== spxA Global transcriptional regulator Spx in Staphylococcus aureus [A0A0H2XFF6] ==

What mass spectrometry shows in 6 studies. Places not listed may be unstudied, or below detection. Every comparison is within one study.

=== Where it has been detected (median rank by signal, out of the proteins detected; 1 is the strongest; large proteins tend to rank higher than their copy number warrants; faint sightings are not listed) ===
cultured cells	#610 of 1500 (5 studies, 310 to 940)

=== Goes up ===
Staphylococcus aureus USA300 LAC wild-type cells grown in TSB; 500 µM 2,2-dipyridyl (6 h) vs untreated: 2× (n=3)
Staphylococcus aureus USA300 Lac (JE2) cells; 6 µM L15 (5 h) vs DMSO: 3.5× (n=4)
cells of Staphylococcus aureus USA300 LAC grown in TSB; 16 h vs 3 h of growth: 2.5× (n=4)
secreted proteins from Staphylococcus aureus USA300 LAC cultures grown in TSB; 16 h vs 3 h of growth: 3.5× (n=4)
Staphylococcus aureus JE2 (MRSA) cultures grown on agar; growth on bovine serum vs growth on BHI: 1.8× (n=5)
Staphylococcus aureus JE2 (MRSA) cultures grown on agar; growth in milk vs growth on BHI: 1.7× (n=5)

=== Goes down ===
cells of Staphylococcus aureus USA300 LAC grown in TSB; 6 h vs 3 h of growth: 1.7× (n=4)